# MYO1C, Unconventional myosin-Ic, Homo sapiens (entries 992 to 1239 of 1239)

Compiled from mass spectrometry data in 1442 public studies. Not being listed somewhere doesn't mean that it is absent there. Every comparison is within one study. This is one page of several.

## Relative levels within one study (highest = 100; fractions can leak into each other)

• AsPC-1 cells 100, Hs 766T cells 37, MIA PaCa-2 cells 34, PL45 cells 11
• foreskin fibroblasts 100, 2102Ep cells 4, embryonic stem cells 1
• lung alveoli 100, mature scar 50, fibroblastic foci 47
• HUVEC 100, iPSC-derived endothelial cells 93, induced pluripotent stem cells 15
• fractions of trophectoderm stem cells: extracellular vesicles 100, nanovesicles 11, whole 7
• CAL-33 cells 100, SK-N-AS cells 38, HEK293T cells 16, Jurkat cells 2
• adipocytes 100, white adipose tissue 72, stromal vascular fraction 33
• RPE1 cells 100, U2OS cells 82, HCT116 cells 65, HEK293T cells 23
• HLF cells 100, SNU-387 cells 82, PH5CH hepatocytes 62, HuH-1 cells 51, down to PLC/PRF/5 cells 21
• BLM cells 100, NCI-H2030 cells 93, MCF7 cells 70, NCI-H1975 cells 64, down to K562 cells 10
• cancer-associated fibroblasts culture medium 100, lung cancer cell lines culture medium 66, colorectal cancer cell lines culture medium 58, pancreatic cancer cell lines culture medium 57
• SW1990 cells 100, AsPC-1 cells 78, PANC-1 cells 55, HPAC cells 36, down to MIA PaCa-2 cells 27
• GAMG cells 100, A549 cells 84, U2OS cells 81, LNCaP cells 61, down to Jurkat cells 1
• HLF cells 100, SNU-387 cells 81, PH5CM-LTb1 cells 69, PH5CH cells 62, down to PLC/PRF/5 cells 22
• GIN31 cells 100, GIN8 cells 56, astrocytes 48, GIN28 cells 27
• GIN8 cells membranes 100, GIN31 cells membranes 86, astrocytes membranes 60, GIN28 cells membranes 49
• pancreatic stellate cells 100, PANC-1 and stellate cell co-culture 45, PANC-1 cells 30
• pancreatic stellate cells 100, PANC-1 and stellate cell co-culture 46, PANC-1 cells 29
• CaOV3 cells 100, KURAMOCHI cells 66, SK-OV-3 cells 62, NIH:OVCAR-3 cells 36, down to ES-2 cells 19
• gastric tumor stroma 100, gastric tumor tissue immune cells 32, gastric tumor tissue 25
• fractions of DiFi cells: extracellular vesicles 100, heavy extracellular vesicles 4
• MOLM-16 cells 100, K562 cells 58, NOMO-1 cells 49
• fractions of HEK293T cells: microsomes 100, REEP5-positive ER membrane vesicles 45, whole 38
• fractions of aorta: whole extract 100, anion exchange late peak 23, anion exchange early peak 5
• fractions of MDA-MB-231 cells: motile vesicles 100, blebbisomes 67, large extracellular vesicles 30, small extracellular vesicles 30

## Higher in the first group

• human 22Rv1 prostate cancer cells | PeS-9 (4 µM, 48 h) vs DMSO vehicle | 1.5× (n=3)
• human acute myeloid leukaemia cells | TGS1 knockdown vs control shRNA | 1.5× (n=3)
• extracellular vesicles isolated from human amniotic fluid | term vs second trimester gestation | 1.7× (n=6)
• human ASC/TERT1 adipose-derived mesenchymal stem cells carrying an empty vector | osteogenic induction for 14 days vs growth medium (day 0), mock control cells | 1.5× (n=3)
• human BT-549 breast cancer cells vs human MCF-10A breast epithelial cells | BT-549 triple-negative breast cancer cells vs non-tumorigenic MCF-10A cells | 1.7× (n=9)
• primary chronic lymphocytic leukemia B cells from peripheral blood of patients, cultured ex vivo | 24 h after BCR stimulation vs before stimulation | 4.4× (n=6)
• primary chronic lymphocytic leukemia B cells from peripheral blood of patients, cultured ex vivo | 96 h after BCR stimulation vs before stimulation | 2.7× (n=6)
• differentiated epithelial cells of human colon organoids grown in vitro vs stem cells of human colon organoids grown in vitro | differentiated cells vs stem cells | 1.5× (n=3)
• embryoid bodies differentiated from human HS980 embryonic stem cells vs human HS980 embryonic stem cells | embryoid body differentiation vs undifferentiated stem cells | 1.5× (n=3)
• human HAP1 cells | NAA35 knockout vs wild type | 2.8× (n=4)
• human HCC827 lung adenocarcinoma cells | gefitinib-resistant HCC827/GR vs parental HCC827 | 2.3× (n=3)
• human HCCLM3 hepatocellular carcinoma cells | TGFB1 (10 ng/mL, 48 h) vs untreated | 1.8× (n=3)
• human HEK293 cells | MRPS27 knockout vs wild type | 2.1× (n=4)
• human HEK293 cells | MRPS31 knockout vs wild type | 1.8× (n=4)
• mitochondria isolated from human HEK293 cells | GTPBP8 knockout vs wild type | 1.6× (n=3)
• human HEK293 cells | SDHA knockout vs control | 1.7× (n=3)
• CD34-positive hematopoietic stem cells from mobilized peripheral blood of healthy donors, expanded in vitro | 14 days on 3D PDMS scaffolds vs day 0 | 1.9× (n=4)
• hepatic progenitor cells (day 9 of differentiation) derived from human embryonic stem cells | HNF4A DNA-binding domain deletion vs wild type, at day 9 | 9.8× (n=4)
• immature hepatocytes (day 16 of differentiation) derived from human embryonic stem cells | HNF4A DNA-binding domain deletion vs wild type, at day 16 | 2.4× (n=4)
• induced hepatocytes differentiated from human iPSCs in culture vs human induced pluripotent stem cells | induced hepatocytes vs iPSCs, both control | 3.7× (n=5)
• human iPSC-derived NGN2-induced glial-free excitatory neurons (igNeurons) differentiated from iPSCs | 9 days of differentiation vs undifferentiated iPSCs | 1.5× (n=3)
• small extracellular vesicles from the supernatant of human iPSC-derived astrocytes | TNFα and IL-1β stimulation (14 days) vs unstimulated | 1.8× (n=5)
• decellularized extracellular matrix deposited by iPSC-derived cardiac fibroblasts | pro-fibrotic conditions (no bFGF, higher seeding density) vs control (bFGF) | 3.6× (n=3)
• human iPSC-derived cardiomyocytes | day 60 vs day 5 of maturation, wild type | 4.5× (n=3)
• human iPSC-derived cardiomyocytes | day 60 vs day 5 of maturation, cTnC D65A mutant | 5.2× (n=3)
• human iPSC-derived endothelial cells vs human induced pluripotent stem cells | iPSC-derived endothelial cells (day 21) vs undifferentiated iPSCs | 6.2× (n=3)
• human induced pluripotent stem cells differentiated into keratinocytes in culture | day 17 of differentiation vs day 0 | 3.8× (n=5)
• human NGN3-inducible iPSC-derived neurons (NGN3m line) differentiated in culture | day 5 vs day 3 of doxycycline-induced NGN3 differentiation | 2.6× (n=3)
• human Ff-I01 iPSCs differentiated into hepatocyte-like cells in 2D culture | day 4 of differentiation vs day 0 iPSCs | 1.3× (n=2)
• human Ff-I01 iPSCs differentiated into hepatocyte-like cells in 2D culture | day 7 of differentiation vs day 0 iPSCs | 1.7× (n=3)
• human Ff-I01 iPSCs differentiated into hepatocyte-like cells in 2D culture | day 9 of differentiation vs day 0 iPSCs | 1.7× (n=3)
• human Ff-I01 iPSCs differentiated into hepatocyte-like cells in 2D culture | day 11 of differentiation vs day 0 iPSCs | 1.5× (n=3); this study has 3 more such comparisons
• human K029A melanoma cells | chronic BRAF-inhibitor resistant vs parental, both DMSO-treated | 1.6× (n=3)
• human K562 cells with SNORD127 gene inactivated | PMA vs untreated, in SNORD127-inactivated cells | 2× (n=3)
• human K562 cells with SNORD98 gene inactivated | PMA vs untreated, in SNORD98-inactivated cells | 1.6× (n=4)
• human K562 cells with SNORD91A gene inactivated | PMA vs untreated, in SNORD91A-inactivated cells | 2× (n=4)
• formalin-fixed paraffin-embedded kidney explant tissue from humans | diabetic kidney disease vs non-diseased kidney | 3.6× (n=5)
• immortalized human KM155C25 skeletal muscle satellite cells | differentiation day 4 (96 h) vs proliferating myoblasts (day -1) | 1.3× (n=3)
• RIPA-soluble protein fraction of human liver tissue | severe alcohol-related hepatitis vs healthy liver | 1.6× (n=11)
• RIPA-soluble protein fraction of human liver tissue | alcohol-related cirrhosis vs healthy liver | 2.2× (n=11)
• human LNCaP prostate cancer cells grown in 2D culture | apalutamide-resistant vs parental | 2.8× (n=3)
• human LNCaP prostate cancer cells grown as 3D organoids in matrix | apalutamide-resistant vs parental | 1.6× (n=4)
• human LNCaP cells grown in charcoal-stripped serum medium | 10 nM R1881 vs ethanol vehicle | 1.7× (n=3)
• human LUHMES cells differentiated towards neurons in culture | day 15 of differentiation vs day 0, wild type | 1.7× (n=3)
• human MDA-MB-231 breast cancer cells | palbociclib (7 days) vs DMSO, in serum-containing medium | 1.6× (n=2)
• human MDA-MB-231 breast cancer cells | palbociclib (7 days) vs DMSO, serum-free medium for the last 24 h | 1.5× (n=3)
• hSYN1::dTomato-positive cells FACS-sorted from telencephalic organoids grown from human H9 dual reporter stem cells | day 120 vs day 40 in hSYN1::dTomato+ neurons | 1.5× (n=3)
• pancreatic cells differentiated in vitro from human embryonic stem cell line HUES8 | day 59 duct-like organoids vs day 13 pancreatic progenitors | 1.5× (n=3)
• human PaTu-8902 pancreatic cancer cells | 500 nM brequinar (7 days) vs DMSO | 1.5× (n=3)
• human PaTu-8902 pancreatic cancer cells | 5 uM brequinar (7 days) vs DMSO | 1.8× (n=3)
• human PaTu-8988T pancreatic cancer cells | 5 uM brequinar (24 h) vs DMSO | 1.3× (n=3)
• prostate tissue from men after radical prostatectomy | prostate cancer (all five grades pooled) vs benign prostatic hyperplasia | 1.7× (n=5)
• primary proximal tubular epithelial cells cultured from human kidney | hypoxia (1% O2, 24 h) vs normoxia (20% O2, 24 h) | 1.3× (n=3)
• human induced pluripotent stem cell-derived retinal pigment epithelium monolayers | 48 h after enzymatic dissociation vs undissociated monolayer | 1.6× (n=3)
• right ventricular myocardium of human hearts | HFrEF without right ventricular dysfunction vs non-failing donor hearts | 1.7× (n=10)
• right ventricular myocardium of human hearts | HFrEF with right ventricular dysfunction vs non-failing donor hearts | 1.8× (n=10)
• human SEM B-cell acute lymphoblastic leukemia cells carrying an auxin-inducible degron on CTCF | CTCF degradation by IAA (48 h) vs untreated | 1.5× (n=3)
• human SH-SY5Y neuroblastoma cells | retinoic acid (7 days) vs vehicle | 1.6× (n=3)
• human SH-SY5Y neuroblastoma cells | FT671 vs DMSO, undifferentiated | 3.1× (n=3)
• human SH-SY5Y neuroblastoma cells | retinoic acid in 10% FBS for 6 days vs undifferentiated | 1.5× (n=3)
• human SW620 colorectal cancer cells | oxaliplatin vs untreated, both with OGT knockdown | 1.8× (n=3)
• laser-microdissected grey matter of temporal cortex from human post-mortem brain | semantic dementia vs non-demented controls | 1.6× (n=22)
• PMA-differentiated human THP-1 macrophages | MVA infection (12 h) vs mock-infected (12 h) | 1.4× (n=2)
• PMA-differentiated human THP-1 macrophages | MVA infection with cytosine arabinoside (12 h) vs mock-infected (12 h) | 1.4× (n=2)
• PMA-differentiated human THP-1 macrophages vs human THP-1 cells | PMA-differentiated M0 macrophages vs undifferentiated THP-1 monocytes | 2.3× (n=3)
• chromatin fraction of human U2OS cells | H2O2 (20 min) vs untreated | 1.6× (n=4)

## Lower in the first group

• human 22Rv1 prostate cancer cells vs human RWPE-1 benign prostate epithelial cells | 22Rv1 prostate cancer cells vs benign RWPE-1 cells, both in MEM | 2.8× (n=3)
• adrenal gland tissue from children | adrenocortical tumour vs normal adrenal tissue | 2.6× (n=32)
• ascending colon biopsies from pediatric patients | Crohn's disease affected area vs control | 1.9× (n=32)
• ascending colon biopsies from pediatric patients | Crohn's disease affected area vs non-affected area | 2.2× (n=32)
• primary human brain astrocytes cultured from healthy cortical tissue | SARS-CoV-2 infection vs mock | 1.5× (n=3)
• primary human brain astrocytes cultured from healthy cortical tissue | HIV-1 and SARS-CoV-2 co-infection vs mock | 1.7× (n=3)
• primary B cells isolated from human peripheral blood and cultured | EBV infection (2 days) vs uninfected | 1.4× (n=3)
• primary B cells isolated from human peripheral blood and cultured | EBV infection (4 days) vs uninfected | 1.4× (n=3)
• primary B cells isolated from human peripheral blood and cultured | EBV infection (7 days) vs uninfected | 1.3× (n=3)
• surgically resected breast tissue from patients with triple-negative breast cancer | triple-negative breast tumor vs matched adjacent non-tumor tissue | 3.3× (n=9)
• human C3A hepatocellular carcinoma cells | 3D culture vs 2D culture | 1.5× (n=3)
• human cerebral organoids derived from stem cells | day 43 vs day 0 of differentiation | 1.9× (n=4)
• human cerebral organoids derived from stem cells | day 70 vs day 0 of differentiation | 1.8× (n=4)
• human cerebral organoids derived from stem cells | day 120 vs day 0 of differentiation | 1.9× (n=4)
• formalin-fixed paraffin-embedded tissue from colorectal cancer patients | primary colorectal cancer tumour vs normal colon tissue | 2.4× (n=16)
• colon tissue of patients with metastatic colorectal cancer | primary colorectal carcinoma vs normal adjacent mucosa | 2.8× (n=4)
• colon tissue from colorectal cancer patients | colorectal cancer tumor vs adjacent normal tissue | 1.7× (n=45)
• colorectal adenocarcinoma tissue of colorectal cancer patients vs colonic mucosa of colorectal cancer patients | colorectal adenocarcinoma vs matched benign colonic mucosa | 2× (n=15)
• 10-week cortical organoids differentiated from human induced pluripotent stem cells vs human induced pluripotent stem cells (UCLiOO017-A-1 line) | cortical organoids (IDMA medium) vs undifferentiated iPSCs | 13× (n=3)
• 10-week cortical organoids differentiated from human induced pluripotent stem cells vs human induced pluripotent stem cells (UCLiOO017-A-1 line) | cortical organoids (BrainPhys medium) vs undifferentiated iPSCs | 5.7× (n=3)
• mitochondria isolated from cultured human cells | STOML2 knockout vs wild type | 1.6× (n=3)
• human neocortex-derived neuroepithelial stem cell cultures | 30 days of differentiation vs undifferentiated stem cells | 1.9× (n=3)
• human neocortex-derived neuroepithelial stem cell cultures | 90 days of differentiation vs undifferentiated stem cells | 2× (n=3)
• microdissected parenchymal regions of pancreas from pancreatic ductal adenocarcinoma patients | neoplastic parenchyma vs histologically healthy acinar parenchyma | 1.5× (n=9)
• human HCT116 colorectal cancer cells | CSC-enriched spheroids in serum-free 3D culture vs adherent parental cells in serum-containing medium | 1.8× (n=3)
• human HEK293T cells | OX40L overexpression vs wild type | 1.6× (n=4)
• human HEK293T cells | miR-34a vs negative control siRNA | 1.4× (n=5)
• human HFF-1 foreskin fibroblasts | HCMV infection (72 h) vs mock, in wild-type cells | 1.7× (n=4)
• human HFFF-TERT fibroblasts, cell-surface glycoprotein enrichment | vaccinia virus infection (18 h) vs mock | 1.4× (n=2)
• polysomes isolated from human Huh7 cells | poliovirus (4 h) vs mock | 3.1× (n=3)
• proliferative early-passage human IMR90 lung fibroblasts | DMAG-17 (3 days) vs untreated | 1.7× (n=3)
• H9 human embryonic stem cells differentiating into induced neurons by NGN2 induction | day 4 vs day 0 of neuronal differentiation | 1.4× (n=2)
• H9 human embryonic stem cells differentiating into induced neurons by NGN2 induction | day 6 vs day 0 of neuronal differentiation | 1.9× (n=2)
• H9 human embryonic stem cells differentiating into induced neurons by NGN2 induction | day 8 vs day 0 of neuronal differentiation | 2.2× (n=2)
• H9 human embryonic stem cells differentiating into induced neurons by NGN2 induction | day 10 vs day 0 of neuronal differentiation | 2.5× (n=2)
• H9 human embryonic stem cells differentiating into induced neurons by NGN2 induction | day 12 vs day 0 of neuronal differentiation | 2.5× (n=2)
• human induced pluripotent stem cells 201B7 vs human dermal fibroblasts HDF1388 in culture | iPSC 201B7 vs parental dermal fibroblasts | quantified only in Fibroblasts (n=3)
• infrarenal abdominal aorta tissue from human adults | aneurysm tissue without thrombus vs control aorta | 1.5× (n=5)
• human NGN3-inducible iPSC-derived neurons (NGN3m line) differentiated in culture | day 1 vs day 0 of doxycycline-induced NGN3 differentiation | 1.8× (n=3)
• human NGN3-inducible iPSC-derived neurons (NGN3m line) differentiated in culture | day 3 vs day 0 of doxycycline-induced NGN3 differentiation | 3.2× (n=3)
• human JMSU1 bladder cancer cells | erdafitinib-resistant vs parental | 1.7× (n=3)
• lysosomes isolated by Lyso-IP from human K562 CRISPRi cells (total lysosomal extract) | ATP6V1E1 knockdown vs non-targeting control | 2.2× (n=3)
• adjacent non-tumour kidney tissue from patients with chromophobe renal cell carcinoma | chromophobe renal cell carcinoma tumour vs adjacent healthy kidney tissue | 2× (n=10)
• liver tissue of hepatocellular carcinoma patients | hepatocellular carcinoma tumor vs matched adjacent non-tumor tissue | 2.3× (n=8)
• liver tissue of patients with metastatic colorectal cancer vs colon tissue of patients with metastatic colorectal cancer | liver metastasis vs normal adjacent colon mucosa | 2.9× (n=4)
• human LNCaP prostate cancer cells vs human RWPE-1 benign prostate epithelial cells | LNCaP prostate cancer cells vs benign RWPE-1 cells, both in MEM | 2.2× (n=3)
• lung tissue biopsies from adult patients | idiopathic pulmonary fibrosis vs control | 1.8× (n=11)
• surgically resected lung tissue from lung adenocarcinoma patients | lung adenocarcinoma vs matched adjacent normal lung | 2.2× (n=22)
• lung tissue of non-small cell lung cancer patients | lung tumor vs normal tumor-adjacent tissue | 3.8× (n=25)
• membrane proteins from human lung adenocarcinoma cell lines | CL1-5 cell line vs CL1-0 cell line | 3.8× (n=3)
• primary non-small cell lung tumours from patients | squamous cell carcinoma vs adenocarcinoma | 1.6× (n=24)
• human MCF-7 breast cancer cells | FGF2 (24 h) vs control | 1.8× (n=3)
• human MRC-5 lung fibroblast cells | baicalein vs control, both stimulated with TGF-β1 | 1.6× (n=3)
• monocyte-derived myeloid cells from healthy human blood donors | CAF-induced MDSC vs immature dendritic cells | 2.4× (n=3)
• formalin-fixed paraffin-embedded pancreas tissue from people | pancreatoblastoma vs normal | 2.1× (n=9)
• formalin-fixed paraffin-embedded pancreas tissue from people | pancreatoblastoma vs acinar cell carcinoma | 2× (n=10)
• single human PC3 prostate cancer cells | cisplatin-induced drug-resistant cells vs parental | 1.7× (n=72)
• human PSN1 pancreatic cancer cells | JNJ-64619178 plus indisulam (96 h) vs DMSO | 1.6× (n=8)
• human RD-ES Ewing sarcoma cells with doxycycline-inducible EWSR1-FLI1 shRNA | doxycycline-induced EWSR1-FLI1 knockdown vs untreated | 2.1× (n=3)
• human ReNcell neural stem cells differentiated into neurons | day 18 vs day 0 of neuronal induction, 2D culture | 1.6× (n=2)
• sonicate fluid from arthroplasty components removed at revision surgery from people | periprosthetic joint infection vs non-infectious arthroplasty failure | 4.1× (n=24)
• uterine fibroid tissue from women undergoing surgery vs uterine myometrium tissue from women undergoing surgery for uterine fibroids | fibroid vs myometrium | 1.3× (n=39)

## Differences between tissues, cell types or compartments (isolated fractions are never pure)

• Homo sapiens | embryonal carcinoma cells vs foreskin fibroblasts | 19× lower (n=3)
• Homo sapiens A549 cells | late vs early endosomes, infected without amphotericin B | 2.8× lower (n=3)
• Homo sapiens extracellular vesicles | adipocyte-fraction EVs vs stromal vascular fraction EVs | 3.4× higher (n=11)
• Homo sapiens | primary adipocytes vs stromal vascular fraction | 3.1× higher (n=7)
• guanidine-HCl extracts of thoracic aortic aneurysm tissue from patients | anion exchange late peak vs protein extract | 3.4× lower (n=3)
• guanidine-HCl extracts of thoracic aortic aneurysm tissue from patients | anion exchange early peak vs protein extract | 16× lower (n=3)
• guanidine-HCl extracts of thoracic aortic aneurysm tissue from patients | anion exchange late peak vs early peak | 4.4× higher (n=3)
• Homo sapiens | blood outgrowth endothelial cells vs umbilical vein endothelial cells, both untreated | 1.7× higher (n=3)
• washed milk fat globules from human breast milk | milk fat globule membrane fraction vs intact milk fat globules | 2.5× higher (n=12)
• Homo sapiens culture medium | CAF secretome vs colorectal cancer cell secretome | 1.6× higher (n=9)
• Homo sapiens | cancer-associated fibroblasts vs cancer cell lines | 2.7× higher (n=3)
• Homo sapiens cardiac progenitor cells extracellular vesicles | P1 subpopulation vs unfractionated bulk sEVs | 4.6× higher (n=4)
• small extracellular vesicles from human cardiac progenitor cell cultures, SEC-separated | P1 vs P2 subpopulation | 7.7× higher (n=4)
• Homo sapiens CD4+ T cells | nucleus vs cytosol, resting cells | 2.6× higher (n=3)
• cortical brain tissue of healthy adult humans | isolated cerebral vessels vs bulk cortical tissue | 15× higher (n=4)
• Homo sapiens cultured cells | nucleus vs cytoplasm in mock-infected cells | 21× higher (n=4)
• conditioned medium of human DiFi colorectal cancer cells | exomeres vs extracellular vesicle pellet, 2D culture | quantified only in EV pellet 2D (n=3)
• conditioned medium of human DiFi colorectal cancer cells | supermeres vs extracellular vesicle pellet, 2D culture | quantified only in EV pellet 2D (n=3)
• conditioned medium of human DiFi colorectal cancer cells | exomeres vs extracellular vesicle pellet, 3D culture | quantified only in EV pellet 3D (n=3)
• conditioned medium of human DiFi colorectal cancer cells | supermeres vs extracellular vesicle pellet, 3D culture | quantified only in EV pellet 3D (n=3); this study has 2 more such comparisons
• Homo sapiens | embryonic stem cells vs foreskin fibroblasts | 340× lower (n=3)
• laser-capture microdissected formalin-fixed lung tissue from humans | epithelium overlying fibroblastic foci vs IPF alveoli | 5.8× lower (n=11)
• laser-microdissected epithelial cells from human fallopian tube lesions and high-grade serous carcinoma | FOXJ1-positive vs FOXJ1-negative epithelium | 2.5× lower (n=25)
• Homo sapiens | fibroblasts vs embryonic stem cells | 4.9× higher (n=3)
• Homo sapiens | fibroblastic focus vs adjacent alveoli | 2.1× lower (n=6)
• laser-capture microdissected formalin-fixed lung tissue from humans | fibroblastic foci vs IPF alveoli | 1.7× lower (n=12)
• Homo sapiens | fibroblasts vs iPSCs | 4.7× higher (n=3)
• Homo sapiens | foreskin fibroblasts vs H9 embryonic stem cells | 2.8× higher (n=3)
• Homo sapiens | foreskin fibroblasts vs HS980 embryonic stem cells | 3.3× higher (n=3)
• Homo sapiens foreskin fibroblasts | nuclear vs cytoplasmic fraction, mock-infected | 2.2× higher (n=3)
• Homo sapiens | tumor cell regions vs cancer-associated fibroblast regions | 4.1× lower (n=3)
• Homo sapiens HBMEC/ciB cells | plasma membrane vs crude membrane in HBMEC/ciB cells | 1.9× higher (n=3)
• Homo sapiens hCMEC/D3 cells | plasma membrane vs crude membrane in hCMEC/D3 cells | 2.1× higher (n=3)
• Homo sapiens HEK293F cells | nuclear fraction vs cytoplasmic fraction | 2.4× higher (n=4)
• human HEK293T cells expressing cleavable epitope-tagged REEP5 | microsomes vs cell lysate | 2.1× higher (n=3)
• human HEK293T cells expressing cleavable epitope-tagged SEC61b | microsomes vs cell lysate | 1.6× higher (n=3)
• Homo sapiens | hepatic stellate cells vs hepatocytes | 4.7× higher (n=3)
• Homo sapiens | HepG2 cells vs PH5CH hepatocytes | 2.5× lower (n=3)
• Homo sapiens | HT-29 cells vs iPSCs | 2.4× higher (n=3)
• Homo sapiens | HUVECs vs iPSCs | 6.7× higher (n=3)
• Homo sapiens iPSC-derived cortical neurons | neurites vs somata, wild-type ZNF804A | 1.9× higher (n=5)
• extracellular vesicles from conditioned medium of human Jurkat cells | 30,000 g pellet vs 10,000 g pellet | 1.8× higher (n=3)
• extracellular vesicles from conditioned medium of human Jurkat cells | 100,000 g pellet vs 10,000 g pellet | 2× higher (n=3)
• Homo sapiens | KURAMOCHI vs OVSAHO cells | 2.2× higher (n=6)
• Homo sapiens | KURAMOCHI vs NIHOVCAR3 cells | 1.8× higher (n=6)
• Homo sapiens | KURAMOCHI vs CAOV3 cells | 1.5× lower (n=6)
• Homo sapiens | liver sinusoidal endothelial cells vs hepatocytes | 4× higher (n=3)
• extracellular vesicles from human MDA-MB-231 breast cancer cells | MoVes vs small EVs | 3.5× higher (n=3)
• serum-free conditioned medium of human MRC5 lung fibroblasts | extracellular vesicle fraction vs soluble factor fraction | 6.9× higher (n=5)
• human neural stem cells | nucleus vs whole cell input | 1.7× higher (n=4)
• human neural stem cells | nucleus vs cytosol | 1.5× higher (n=4)
• Homo sapiens | stroma vs tumor epithelium | 1.8× higher (n=15)
• Homo sapiens | PC3 vs 22RV1 cells, both vehicle controls in full medium | 2.5× higher (n=2)
• Homo sapiens | RKO cells vs iPSCs | 1.3× higher (n=3)
• Homo sapiens cell surface | RS4;11 B-ALL cells vs EBV B lymphoblastoid cells | 12× lower (n=3)
• Homo sapiens | tumor cell compartment vs stroma compartment, primary tumor | 6× lower (n=12)
• human SW480 colorectal cancer cells | small extracellular vesicles vs cell lysate | 820× higher (n=3)
• human SW480 colorectal cancer cells | large extracellular vesicles vs cell lysate | 950× higher (n=3)
• human SW480 colorectal cancer cells | small membrane-bound remnants vs cell lysate | 390× higher (n=3)
• human SW620 colorectal cancer cells | small extracellular vesicles vs cell lysate | 290× higher (n=3)
• human SW620 colorectal cancer cells | large extracellular vesicles vs cell lysate | 290× higher (n=3)
• human SW620 colorectal cancer cells | small membrane-bound remnants vs cell lysate | 81× higher (n=3)
• Homo sapiens trophectoderm stem cells | extracellular vesicles vs whole cell lysate | 15× higher (n=6)
• Homo sapiens | whole adipose tissue vs stromal vascular fraction | 2.3× higher (n=7)

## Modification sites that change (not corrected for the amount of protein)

• K396 ubiquitylation (GlyGly on lysine) (O00159): left atrial appendage tissue of patients undergoing cardiac valve surgery | atrial fibrillation vs sinus rhythm | 1.8× higher (n=3)
• K740 ubiquitylation (GlyGly on lysine) (O00159): left atrial appendage tissue of patients undergoing cardiac valve surgery | atrial fibrillation vs sinus rhythm | 3.8× higher (n=3)
• K853 ubiquitylation (GlyGly on lysine) (O00159): left atrial appendage tissue of patients undergoing cardiac valve surgery | atrial fibrillation vs sinus rhythm | 1.9× higher (n=3)
• S1015 phosphorylation (O00159): human cardiac myocytes (HCM) in culture | 10% serum (10 min) vs untreated | 2.1× lower (n=4)
• S1015 phosphorylation (O00159): human RPE1 epithelial cells | DYRK1B-SFB overexpression (doxycycline, 36 h) vs DYRK1B control line | 1.7× higher (n=2)
• S1041 phosphorylation (O00159): human DLD-1 cells | 10% serum (10 min) vs untreated | 3.1× lower (n=4)
• S1062 phosphorylation (O00159): human PANC-1 pancreatic carcinoma cells | vvDD-IL2 vaccinia virus infection vs mock | 2.2× higher (n=4)
• S29 phosphorylation (O00159): human coronary artery endothelial cells in culture | VEGFA (5 min) vs untreated | quantified only in VEGFA 5 min (n=4)
• S29 phosphorylation (O00159): human coronary artery endothelial cells in culture | VEGFA (15 min) vs untreated | quantified only in VEGFA 15 min (n=4)
• S29 phosphorylation (O00159): human ML-1 cells | 10% serum (10 min) vs untreated | 9.2× higher (n=4)
• S347 phosphorylation (O00159): human ML-1 cells | 10% serum (10 min) vs untreated | 120× higher (n=4)
• S408 phosphorylation (O00159): human liver cancer cells | PIM3 overexpression vs control | 1.6× higher (n=3)
• S408 phosphorylation (O00159): primary human monocyte-derived macrophages differentiated in vitro from blood CD14+ monocytes | M2a (M-CSF, then IL-4 and IL-13) vs M1 (GM-CSF, then LPS and IFN-γ) | 5.2× lower (n=4)
• S408 phosphorylation (O00159): human pluripotent stem cells differentiating into cerebral organoids | 8 days vs 0 min of differentiation | 1.5× lower (n=4)
• S408 phosphorylation (O00159): human SW837 colorectal cancer cells | MRTX1257 (72 h) vs DMSO | 1.4× lower (n=4)
• S408 and/or S410 phosphorylation (O00159): differentiated human SGBS adipocytes at day 12 vs human SGBS preadipocytes | differentiated adipocytes (solvent) vs preadipocytes | 1.6× higher (n=4)
• S536 phosphorylation (O00159): human PANC-1 pancreatic carcinoma cells | vvDD-IL2 vaccinia virus infection vs mock | 2.7× lower (n=4)
• S736 phosphorylation (O00159): human 59M ovarian cancer cells | CT45 siRNA vs control siRNA, untreated | 2.5× lower (n=4)
• S736 phosphorylation (O00159): human 59M ovarian cancer cells | CT45 siRNA vs control siRNA, carboplatin | 2.7× lower (n=4)
• S736 phosphorylation (O00159): human PANC-1 pancreatic carcinoma cells | vvDD-IL2 vaccinia virus infection vs mock | 1.8× lower (n=4)
• S736 phosphorylation (O00159): human retinal pigment epithelial cells | okadaic acid vs untreated | 1.5× lower (n=3)
• S736 phosphorylation (O00159): human RPE1 epithelial cells | DYRK1B-SFB overexpression (doxycycline, 36 h) vs DYRK1B control line | 2× lower (n=2)
• S862 phosphorylation (O00159): human PANC-1 pancreatic carcinoma cells | vvDD-IL2 vaccinia virus infection vs mock | 1.5× lower (n=4)
• S864 phosphorylation (O00159): human retinal pigment epithelial cells | okadaic acid vs untreated | 1.3× lower (n=3)
• S864 phosphorylation (O00159): differentiated human SGBS adipocytes at day 12 | 2 µM rosiglitazone vs solvent control | quantified only in rosiglitazone (n=4)
• S864 phosphorylation (O00159): differentiated human SGBS adipocytes at day 12 vs human SGBS preadipocytes | differentiated adipocytes (solvent) vs preadipocytes | quantified only in preadipocytes (n=4)
• S864 phosphorylation (O00159): human U251 glioblastoma cells | 10 µM ALGERNON (72 h) vs untreated | 1.6× lower (n=4)
• S916 phosphorylation (O00159): human RPE-1 retinal pigment epithelial cells | kinase-dead DYRK1A(K188R)-SFB vs wild-type DYRK1A-SFB overexpression | 2.2× lower (n=4)
• T1046 phosphorylation (O00159): human HaCaT cells | 10% serum (10 min) vs untreated | 19× lower (n=4)
• T786 phosphorylation (O00159): human retinal pigment epithelial cells | USP7 inhibitor (4 h) vs untreated | 1.7× higher (n=2)
• Y648 phosphorylation (O00159): human HaCaT cells | 10% serum (10 min) vs untreated | 2.3× lower (n=4)